LRG1 – leucine-rich alpha-2-glycoprotein 1, Sus scrofa

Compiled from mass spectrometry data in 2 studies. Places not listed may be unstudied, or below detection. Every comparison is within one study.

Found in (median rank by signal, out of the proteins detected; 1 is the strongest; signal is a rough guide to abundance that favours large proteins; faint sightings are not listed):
* right ventricle	rank 1300 of 5000 (1 study)
* right atrium	rank 1400 of 5200 (1 study)
* left ventricle	rank 1500 of 5000 (1 study)
* lung upper lobe	rank 1300 of 2900 (1 study)
* left atrium	rank 1800 of 5200 (1 study)
* lung lower lobe	rank 1500 of 3200 (1 study)